Title: ABCE1 (ATP binding cassette subfamily E member 1), Equus caballus [A0A9L0TNK3]

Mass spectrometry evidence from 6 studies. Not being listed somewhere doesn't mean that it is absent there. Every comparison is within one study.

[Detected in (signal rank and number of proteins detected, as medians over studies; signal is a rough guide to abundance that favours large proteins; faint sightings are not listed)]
• myofibroblasts | no. 720 of 3200 (1 study)
• right ventricle | no. 1500 of 4600 (1 study)
• left ventricle | no. 1300 of 3600 (2 studies, 1200 to 1500)
• right atrium | no. 1500 of 3900 (2 studies, 1400 to 1600)
• left atrium | no. 1400 of 3100 (3 studies, 1000 to 1500)
• superficial digital flexor tendon | no. 2400 of 4600 (1 study)
• articular cartilage | no. 1900 of 3000 (1 study)
• deep digital flexor tendon | no. 2300 of 3900 (1 study)
• common digital extensor tendon | no. 2300 of 3800 (1 study)